# SEPW1 – Selenoprotein W, Homo sapiens

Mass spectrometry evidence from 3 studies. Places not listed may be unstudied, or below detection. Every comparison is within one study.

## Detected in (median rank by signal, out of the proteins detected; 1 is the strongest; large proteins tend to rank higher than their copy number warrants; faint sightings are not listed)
* prefrontal cortex  rank 4100 of 8500 (1 study)

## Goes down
* human Ff-I01 iPSCs differentiated into hepatocyte-like cells in 2D culture; day 7 of differentiation vs day 0 iPSCs: 2.9-fold (n=3)
* human Ff-I01 iPSCs differentiated into hepatocyte-like cells in 2D culture; day 9 of differentiation vs day 0 iPSCs: 3.2-fold (n=3)
* human Ff-I01 iPSCs differentiated into hepatocyte-like cells in 2D culture; day 11 of differentiation vs day 0 iPSCs: 3.5-fold (n=3)
* human Ff-I01 iPSCs differentiated into hepatocyte-like cells in 2D culture; day 13 of differentiation vs day 0 iPSCs: 2.9-fold (n=3)
* human Ff-I01 iPSCs differentiated into hepatocyte-like cells in 2D culture; day 21 of differentiation vs day 0 iPSCs: 2.4-fold (n=3)

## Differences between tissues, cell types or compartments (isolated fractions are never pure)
* Homo sapiens CD4+ T cells; nucleus vs cytosol, resting cells: 4.9-fold lower (n=3)
* Homo sapiens CD4+ T cells; membrane/organelle fraction vs cytosol, resting cells: 2.4-fold lower (n=3)